== Bos taurus Uncharacterized protein (PIP4K2B) ==

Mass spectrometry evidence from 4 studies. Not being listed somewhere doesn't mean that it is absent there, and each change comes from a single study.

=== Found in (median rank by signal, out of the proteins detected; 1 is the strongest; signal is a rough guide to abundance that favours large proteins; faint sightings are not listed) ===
• anterior pituitary | #2300 of 3800 (1 study)
• testis | #2500 of 4400 (1 study)
• kidney | #2800 of 5200 (1 study)
• myoblasts | #3300 of 4800 (1 study)